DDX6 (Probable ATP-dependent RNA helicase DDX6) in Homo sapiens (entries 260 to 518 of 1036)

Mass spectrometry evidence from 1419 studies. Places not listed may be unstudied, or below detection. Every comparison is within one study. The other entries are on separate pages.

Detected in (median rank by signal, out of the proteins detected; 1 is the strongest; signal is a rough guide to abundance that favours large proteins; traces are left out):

- HFFF-TERT fibroblasts (Homo sapiens with Vaccinia virus)  no. 830 of 6900 (2 studies, 650 to 1000)
- A-498 cells  no. 730 of 5300 (2 studies, 600 to 860)
- HEK293T cells (Homo sapiens with Severe acute respiratory syndrome coronavirus 2)  no. 720 of 5200 (1 study)
- NUGC cells  no. 470 of 2200 (1 study)
- HFFF-TERT fibroblasts  no. 830 of 6900 (2 studies, 660 to 1000)
- Calu-3 cells  no. 860 of 7400 (2 studies, 710 to 1000)
- ACHN cells  no. 590 of 3400 (1 study)
- PLB-985 cells  no. 770 of 5900 (1 study)
- ARPE-19 cells  no. 820 of 6600 (2 studies, 800 to 840)
- HFFF2 cells (Homo sapiens with Human betaherpesvirus 5)  no. 830 of 6800 (1 study)
- kidney tubular epithelial cells  no. 970 of 9200 (1 study)
- prostate cancer cells  no. 680 of 4500 (4 studies, 560 to 1100)
- THP-1 cells  no. 680 of 4400 (19 studies, middle half 610 to 880)
- MKL-1 cells (Homo sapiens with Merkel cell polyomavirus)  no. 640 of 3900 (1 study)
- SKM-1 cells  no. 790 of 6000 (1 study)
- LUHMES cells  no. 700 of 4700 (2 studies, 570 to 840)
- LM3 cells  no. 750 of 5300 (1 study)
- patient-derived glioblastoma cells  no. 660 of 4100 (1 study)
- JHOC-5 cells  no. 860 of 6900 (2 studies, 730 to 980)
- prostate cancer organoids  no. 870 of 7100 (1 study)
- DU145 cells  no. 820 of 6200 (2 studies, 530 to 1100)
- embryonic stem cells  no. 870 of 7100 (6 studies, 440 to 1100)
- T24 cells  no. 680 of 4400 (4 studies, 550 to 1600)
- induced regulatory T cells  no. 610 of 3500 (1 study)
- low-density neutrophils  no. 590 of 3200 (1 study)
- activated CD4+ T cells  no. 610 of 3400 (1 study)
- MOLM-13 cells  no. 730 of 4800 (4 studies, 610 to 860)
- MKN45 cells  no. 520 of 2400 (1 study)
- neuroepithelial stem cells  no. 600 of 3200 (1 study)
- diffuse intrinsic pontine glioma cells  no. 530 of 2600 (1 study)
- SK-N-SH cells (Homo sapiens with Severe acute respiratory syndrome coronavirus 2)  no. 720 of 4600 (1 study)
- HFF-1 cells (Homo sapiens with Human betaherpesvirus 5)  no. 750 of 5100 (1 study)
- GP2d cells  no. 830 of 6200 (1 study)
- Calu-3 cells (Homo sapiens with Severe acute respiratory syndrome coronavirus 2)  no. 910 of 7400 (4 studies, 740 to 980)
- A549 cells (Homo sapiens with Influenza A virus)  no. 890 of 7100 (4 studies, 510 to 1400)
- Caco-2 cells  no. 710 of 4500 (7 studies, 260 to 2600)
- hTERT-BJ-5ta fibroblasts  no. 510 of 2300 (1 study)
- H460 cells  no. 730 of 4800 (2 studies, 720 to 740)
- ovarian clear cell carcinoma cells  no. 830 of 6100 (1 study)
- H9 embryonic stem cells  no. 720 of 4600 (1 study)
- NIH:OVCAR-3 cells  no. 750 of 4900 (1 study)
- cholangiocytes  no. 920 of 7500 (1 study)
- 22Rv1 cells  no. 770 of 5100 (8 studies, middle half 690 to 1000)
- HPNE cells  no. 750 of 4900 (1 study)
- BJ-5ta cells  no. 860 of 6400 (1 study)
- MIA PaCa-2 cells  no. 770 of 5100 (13 studies, middle half 620 to 870)
- ChiPS4 cells  no. 670 of 3900 (1 study)
- HFFF-TERT fibroblasts (Homo sapiens with Human betaherpesvirus 5)  no. 900 of 7000 (2 studies, 580 to 1200)
- SK-OV-3 cells  no. 710 of 4400 (4 studies, 450 to 1900)
- H4 cells  no. 770 of 5100 (1 study)
- U-87 MG cells  no. 780 of 5200 (4 studies, 370 to 1400)
- OV81.2 cells  no. 920 of 7200 (1 study)
- U2OS cells  no. 750 of 4800 (20 studies, middle half 560 to 990)
- leukemic stem/progenitor cells  no. 960 of 7800 (1 study)
- ovarian tumor  no. 930 of 7300 (3 studies, 820 to 1400)
- BLM cells  no. 950 of 7700 (1 study)
- gingival fibroblasts (Homo sapiens with Human alphaherpesvirus 1)  no. 780 of 5200 (1 study)
- SK-MEL-147 cells  no. 970 of 8000 (1 study)
- astrocytes  no. 690 of 4000 (3 studies, 640 to 1400)
- hESC-derived organoids  no. 930 of 7200 (1 study)
- KURAMOCHI cells  no. 780 of 5100 (1 study)
- lung microvascular endothelial cells  no. 750 of 4600 (1 study)
- Caki-2 cells  no. 630 of 3300 (1 study)
- placenta barrier model  no. 920 of 7000 (1 study)
- urothelial tumor cells  no. 680 of 3700 (1 study)
- HT-1080 cells  no. 790 of 5000 (5 studies, 660 to 1100)
- PL-21 cells  no. 840 of 5700 (1 study)
- SUP-T1 cells  no. 580 of 2700 (2 studies, 430 to 730)
- LX-2 cells  no. 960 of 7300 (2 studies, 910 to 1000)
- limbal epithelial stem cells  no. 720 of 4100 (1 study)
- luminal progenitor cells  no. 860 of 5800 (1 study)
- SK-BR-3 cells  no. 840 of 5600 (3 studies, 660 to 2200)
- teratoma  no. 660 of 3400 (1 study)
- T cells  no. 690 of 3700 (7 studies, 450 to 1100)
- bone marrow mesenchymal stromal cells  no. 790 of 4800 (2 studies, 660 to 910)
- A549 cells (Homo sapiens with Severe acute respiratory syndrome coronavirus 2)  no. 720 of 4100 (4 studies, 520 to 1000)
- THP-1 cells (Homo sapiens with Mycobacterium marinum)  no. 620 of 3100 (1 study)
- KM12L4a cells  no. 850 of 5600 (1 study)
- U1 cells (Homo sapiens with Human immunodeficiency virus 1)  no. 910 of 6400 (1 study)
- circulating osteoprogenitor cells  no. 610 of 2900 (1 study)
- dental pulp stem cells  no. 750 of 4400 (1 study)
- enteroids  no. 910 of 6300 (1 study)
- 293T cells  no. 840 of 5400 (2 studies, 830 to 850)
- VM-Cub-1 cells  no. 560 of 2400 (1 study)
- bronchial epithelial cells  no. 780 of 4600 (2 studies, 680 to 870)
- MEL202 R625G-DEG cells  no. 1000 of 7900 (1 study)
- KM12C cells  no. 950 of 6800 (1 study)
- H1299 cells  no. 980 of 7300 (3 studies, 900 to 1200)
- intestinal organoid monolayers (Homo sapiens with microbial community)  no. 920 of 6300 (1 study)
- CHP-212 cells  no. 510 of 1900 (1 study)
- MDA-MB-468 cells  no. 870 of 5600 (5 studies, 610 to 1100)
- brain microvascular endothelial cells  no. 810 of 4900 (5 studies, 760 to 1400)
- NUGC-4 cells  no. 560 of 2300 (1 study)
- T2 cells  no. 800 of 4700 (1 study)
- Huh7 cells (Homo sapiens with MERS coronavirus)  no. 970 of 6900 (1 study)
- A431/CCKBR cells  no. 690 of 3500 (1 study)
- brain  no. 830 of 5100 (3 studies, 470 to 1400)
- tumor pericytes  no. 880 of 5600 (1 study)
- TT cells  no. 1100 of 8100 (1 study)
- OCI cells  no. 630 of 2900 (1 study)
- EA.hy926 cells  no. 1000 of 7900 (2 studies, 1000 to 1100)
- OCI-AML2 cells  no. 860 of 5200 (2 studies, 850 to 860)
- DKFZ-BT40 cells  no. 890 of 5600 (1 study)
- ABC-1 cells  no. 680 of 3300 (1 study)
- MelJuSo cells  no. 840 of 5000 (2 studies, 570 to 1100)
- OVCAR-3 cells  no. 1000 of 7300 (3 studies, 780 to 1800)
- RPMI-8226 cells  no. 930 of 6200 (2 studies, 840 to 1000)
- prostate tumor xenograft  no. 460 of 1500 (1 study)
- IMR-90 cells  no. 1000 of 7500 (1 study)
- regulatory T cells  no. 660 of 3100 (1 study)
- VCaP cells  no. 950 of 6300 (2 studies, 830 to 1100)
- SIG-M5 cells  no. 920 of 5800 (1 study)
- HFE cells  no. 490 of 1700 (1 study)
- CD3+ T cells  no. 670 of 3100 (1 study)
- SNU-423 cells  no. 980 of 6600 (1 study)
- MOLT-4 cells  no. 900 of 5600 (2 studies, 790 to 1000)
- iPSC-derived astrocytes (Homo sapiens with JC polyomavirus)  no. 1100 of 7600 (1 study)
- BT40 cells  no. 820 of 4600 (1 study)
- NCH82 cells  no. 620 of 2600 (1 study)
- HepAD38 cells  no. 800 of 4400 (1 study)
- SW480 and SW620 cells  no. 730 of 3700 (1 study)
- neuroblastoma cells  no. 630 of 2700 (2 studies, 620 to 640)
- conventional CD4+ T cells  no. 660 of 3000 (1 study)
- CD34+ bone marrow cells  no. 780 of 4100 (1 study)
- DKFZ-BT66 cells  no. 920 of 5700 (1 study)
- B-ALL cells  no. 520 of 1800 (1 study)
- skin tumor  no. 990 of 6500 (1 study)
- A1847 cells  no. 810 of 4400 (1 study)
- MRC-5 cells  no. 840 of 4700 (2 studies, 570 to 1100)
- SK-N-SH cells (Homo sapiens with West Nile virus)  no. 700 of 3200 (1 study)
- ECRF24 cells  no. 710 of 3300 (1 study)
- Huh7 cells  no. 1000 of 6500 (14 studies, middle half 760 to 1100)
- differentiated neurons  no. 700 of 3200 (1 study)
- NCI-H1975 cells  no. 920 of 5500 (2 studies, 880 to 960)
- thymus  no. 690 of 3100 (1 study)
- Hs 578T cells  no. 930 of 5600 (2 studies, 840 to 1000)
- Huh7 cells (Homo sapiens with SARS coronavirus)  no. 1000 of 6500 (1 study)
- DLD-1 cells  no. 770 of 3800 (9 studies, middle half 580 to 820)
- HLE-B3 cells  no. 850 of 4600 (1 study)
- MDA-MB-231 cells  no. 800 of 4200 (39 studies, middle half 600 to 950)
- RPTEC/TERT1 cells  no. 720 of 3300 (2 studies, 710 to 730)
- OCI-AML3 cells  no. 820 of 4300 (3 studies, 730 to 1100)
- pancreatic cancer cells  no. 990 of 6300 (3 studies, 970 to 2300)
- organotypic epidermis  no. 1000 of 6700 (1 study)
- WPMY-1 cells  no. 700 of 3100 (1 study)
- Kasumi-1 cells  no. 850 of 4500 (3 studies, 690 to 1100)
- Ishikawa cells  no. 930 of 5400 (2 studies, 890 to 970)
- SNU-475 cells  no. 410 of 1000 (1 study)
- cancer cell lines  no. 1100 of 6900 (2 studies, 760 to 1400)
- CD4+ CAR-T cells  no. 910 of 5100 (1 study)
- internal thoracic artery endothelial cells  no. 700 of 3000 (1 study)
- peripheral blood leukemia cells  no. 960 of 5600 (3 studies, 770 to 1100)
- HGEK-16 gingival keratinocytes (Homo sapiens with Aggregatibacter actinomycetemcomitans)  no. 740 of 3300 (1 study)
- THP-1 macrophages  no. 880 of 4800 (9 studies, middle half 770 to 990)
- CD8+ T cell clones  no. 680 of 2800 (1 study)
- HPAF-II cells  no. 670 of 2700 (3 studies, 630 to 1100)
- peripheral blood mononuclear cells  no. 990 of 5900 (5 studies, 330 to 1500)
- HaCaT cells  no. 730 of 3200 (8 studies, middle half 640 to 990)
- RS4;11 cells  no. 980 of 5800 (1 study)
- Purkinje cells  no. 750 of 3400 (1 study)
- skin fibroblasts  no. 820 of 4100 (9 studies, middle half 750 to 1100)
- KYSE-270 cells  no. 1200 of 8300 (1 study)
- MM6 cells  no. 1000 of 5900 (1 study)
- HFF-1 cells  no. 890 of 4700 (4 studies, 690 to 1100)
- N/TERT-1 keratinocytes  no. 1100 of 6900 (1 study)
- RPE1 cells  no. 720 of 3000 (5 studies, 680 to 1600)
- AML cells  no. 1000 of 5800 (4 studies, 590 to 1500)
- UPMM3 cells  no. 740 of 3200 (1 study)
- OE33 cells  no. 890 of 4600 (2 studies, 820 to 960)
- Mono-Mac-6 cells  no. 1000 of 6000 (1 study)
- iPSC-derived microglia  no. 1100 of 6500 (3 studies, 1000 to 1600)
- U937 cells  no. 970 of 5400 (6 studies, 620 to 1200)
- pancreatic duct-like organoids  no. 950 of 5200 (2 studies, 830 to 1100)
- AsPC-1 cells  no. 840 of 4000 (3 studies, 740 to 1100)
- pancreatic stellate cells  no. 860 of 4200 (1 study)
- KGN cells  no. 850 of 4100 (3 studies, 820 to 940)
- AC16 cells (Homo sapiens with Severe acute respiratory syndrome coronavirus 2)  no. 880 of 4400 (1 study)
- monocytes (Homo sapiens with Zika virus)  no. 710 of 2800 (1 study)
- mesenchymal stem cells  no. 920 of 4800 (4 studies, 660 to 1400)
- KM12SM cells  no. 1100 of 6700 (1 study)
- 2102Ep cells  no. 750 of 3200 (1 study)
- pancreatic neuroendocrine neoplasm  no. 1100 of 7000 (1 study)
- CD8+ T cells  no. 650 of 2400 (4 studies, 580 to 1000)
- HPAC cells  no. 660 of 2400 (3 studies, 630 to 1000)
- iPSC-derived cardiomyocytes  no. 920 of 4600 (8 studies, middle half 850 to 1100)
- JSQ-3 cells  no. 770 of 3300 (1 study)
- bone marrow leukemic blasts  no. 630 of 2200 (1 study)
- AGS cells  no. 980 of 5300 (3 studies, 760 to 1500)
- rectal cancer  no. 860 of 4000 (1 study)
- SK-MEL-2 cells  no. 1100 of 6600 (1 study)
- midbrain organoids  no. 900 of 4400 (2 studies, 310 to 1500)
- CaOV3 cells  no. 960 of 5000 (1 study)
- OKF6/TERT1 cells  no. 880 of 4100 (1 study)
- C-33 A cells  no. 500 of 1400 (1 study)
- BT-549 cells  no. 1000 of 5900 (4 studies, 790 to 1200)
- MRC-5 cells (Homo sapiens with Simian adenovirus Y25 with Severe acute respiratory syndrome coronavirus 2)  no. 1100 of 5900 (1 study)
- pericytes  no. 1100 of 6500 (1 study)
- keratinocytes  no. 880 of 4100 (6 studies, 350 to 1500)
- H4 neuroglioma cells  no. 810 of 3500 (1 study)
- UMRC-2 cells  no. 680 of 2400 (1 study)
- Huh7 cells (Homo sapiens with Severe acute respiratory syndrome coronavirus 2)  no. 1100 of 5900 (2 studies, 1000 to 1100)
- HFF-1 cells (Homo sapiens with Monkeypox virus)  no. 760 of 3000 (1 study)
- colorectal cancer organoids  no. 940 of 4600 (4 studies, 750 to 1000)
- SW1463 cells  no. 1300 of 8600 (1 study)
- glioblastoma tumor  no. 780 of 3100 (1 study)
- UPMM2 cells  no. 760 of 3000 (1 study)
- iPSC-derived midbrain dopaminergic neurons  no. 1200 of 6800 (2 studies, 500 to 1800)
- OMM2.5 cells  no. 810 of 3400 (1 study)
- HepG2 cells  no. 1100 of 6000 (20 studies, middle half 830 to 1400)
- HMEC-1 cells  no. 810 of 3300 (1 study)
- cerebral cortex  no. 1000 of 5500 (5 studies, 480 to 1900)
- RCC4 cells  no. 1100 of 6300 (1 study)
- HCCLM3 cells  no. 1100 of 5800 (1 study)
- monocyte-derived mature dendritic cells  no. 880 of 3900 (1 study)
- HEL cells  no. 1000 of 5500 (1 study)
- testis  no. 880 of 3900 (2 studies, 440 to 1300)
- NCM460 cells  no. 520 of 1300 (1 study)
- SK-N-SH cells (Homo sapiens with Japanese encephalitis virus)  no. 800 of 3200 (1 study)
- nasal epithelium ALI culture  no. 930 of 4300 (1 study)
- middle temporal gyrus  no. 810 of 3200 (1 study)
- breast  no. 1100 of 5900 (3 studies, 1000 to 1900)
- retina  no. 920 of 4100 (2 studies, 590 to 1200)
- SUIT-2 cells  no. 690 of 2300 (2 studies, 480 to 890)
- temporal cortex  no. 1000 of 4800 (2 studies, 960 to 1000)
- iPSC-derived astrocytes  no. 1200 of 6800 (4 studies, 560 to 2300)
- ML-2 cells  no. 1100 of 5800 (1 study)
- tumor  no. 1100 of 6200 (1 study)
- monocyte-derived mature dendritic cells (Homo sapiens with Human alphaherpesvirus 2)  no. 900 of 3900 (1 study)
- intestinal epithelial cell monolayers  no. 1100 of 5500 (1 study)
- HD-MB03 cells  no. 960 of 4300 (2 studies, 790 to 1100)
- B cells  no. 970 of 4400 (2 studies, 690 to 1300)
- monocyte-derived mature dendritic cells (Homo sapiens with Human alphaherpesvirus 1)  no. 910 of 3900 (1 study)
- cardiac fibroblasts  no. 830 of 3200 (2 studies, 820 to 840)
- naive B cells  no. 850 of 3300 (2 studies, 610 to 1100)
- myoblasts  no. 770 of 2700 (2 studies, 570 to 960)
- imBMEP-A cells  no. 880 of 3500 (1 study)
- sensorimotor cortex  no. 840 of 3200 (1 study)
- Huh1 cells  no. 1100 of 5900 (2 studies, 1100 to 1200)
- Hep3B2.1-7 cells  no. 1200 of 6600 (1 study)
- nasal mucosa  no. 940 of 4000 (1 study)
- peripheral blood AML blasts  no. 1100 of 5500 (1 study)
- Hs 766T cells  no. 740 of 2400 (2 studies, 620 to 850)
- H226 cells  no. 840 of 3100 (1 study)
- exocrine pancreas  no. 1100 of 5800 (2 studies, 540 to 1800)
- embryoid bodies  no. 1300 of 7200 (1 study)
- coronary artery endothelial cells  no. 950 of 3900 (4 studies, 780 to 1200)
- cortical neurons  no. 700 of 2200 (1 study)
- nasal epithelium ALI culture (Homo sapiens with Severe acute respiratory syndrome coronavirus 2)  no. 1000 of 4300 (1 study)
- head and neck squamous cell carcinoma tumor  no. 1500 of 9200 (1 study)
- pancreatic tumor epithelium  no. 860 of 3200 (1 study)
- Huh7 xenograft tumor (Homo sapiens with Mus musculus)  no. 1000 of 4400 (1 study)
- UPMD2 cells  no. 860 of 3200 (1 study)
- HCC1937 cells  no. 970 of 4100 (1 study)
- mature monocyte-derived dendritic cells (Homo sapiens with human herpesvirus 1)  no. 940 of 3800 (1 study)
- A431 cells  no. 1200 of 6200 (4 studies, 680 to 1500)
- SiHa cells (Homo sapiens with Human papillomavirus type 16)  no. 960 of 3900 (1 study)
- anterior lens capsule  no. 1100 of 5500 (1 study)
- microglia  no. 1300 of 7200 (1 study)
- trophectoderm stem cells  no. 840 of 3000 (1 study)